# pheT (Phenylalanine--tRNA ligase beta subunit) in Pseudomonas aeruginosa

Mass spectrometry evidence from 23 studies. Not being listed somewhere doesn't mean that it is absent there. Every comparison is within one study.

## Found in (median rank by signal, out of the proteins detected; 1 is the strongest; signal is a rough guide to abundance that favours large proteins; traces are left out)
• cultured cells (Pseudomonas aeruginosa with Pseudomonas phage phiKZ) [#210 of 3000 (2 studies, 210 to 220)]
• cultured cells (Pseudomonas aeruginosa with Pseudomonas phage WCHPA-P1) [#320 of 3400 (1 study)]
• intracellular in epithelial cells (Pseudomonas aeruginosa with Homo sapiens) [#400 of 4200 (1 study)]
• cultured cells [#330 of 2700 (17 studies, middle half 230 to 540)]

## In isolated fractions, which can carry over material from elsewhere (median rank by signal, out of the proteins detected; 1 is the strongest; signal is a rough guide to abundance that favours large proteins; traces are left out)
• cultured cells, soluble fraction [#300 of 2200 (1 study)]
• cultured cells, cell surface [#200 of 930 (1 study)]
• cultured cells, extracellular vesicles [#530 of 1800 (1 study)]
• cultured cells, membranes [#920 of 3600 (1 study)]

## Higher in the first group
• Pseudomonas aeruginosa UCBPP-PA14 cells in MOPS minimal medium | nutrient-replete growth vs 48 h nitrogen starvation | 1.9× (n=4)

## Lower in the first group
• Pseudomonas aeruginosa clinical isolate LESB58 grown in cation-adjusted Mueller-Hinton broth | carbenicillin (4 h) vs untreated 4 h control | 1.6× (n=4)